# Zea mays RPL4A_3 (60S ribosomal protein L4-1)

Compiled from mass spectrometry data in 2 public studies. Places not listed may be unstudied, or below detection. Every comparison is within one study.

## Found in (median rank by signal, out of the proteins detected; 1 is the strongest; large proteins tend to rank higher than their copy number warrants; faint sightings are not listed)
• embryo	no. 530 of 1700 (1 study)
• root	no. 970 of 5200 (1 study)

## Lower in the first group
• callus induced from immature embryo (one month) vs immature embryo, in callus induced in culture from immature zygotic embryos of maize Tuxpeño VS-535 vs immature zygotic embryos of maize Tuxpeño VS-535: quantified only in Immature embryo (n=3)
• callus induced from mature embryo (one month) vs mature embryo, in callus induced in culture from mature zygotic embryos of maize Tuxpeño VS-535 vs mature zygotic embryos of maize Tuxpeño VS-535: 1.6x (n=3)